TG 16:2_18:2_22:6

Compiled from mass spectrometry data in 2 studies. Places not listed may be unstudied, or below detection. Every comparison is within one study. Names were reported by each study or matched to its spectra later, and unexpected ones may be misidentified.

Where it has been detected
- liver (Mus musculus)  1 study
- heart (Mus musculus)  1 study

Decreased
- Fads2 knockout vs wild type [liver of 8-10 week old male C57BL/6J mice]: 1.8-fold (n=3)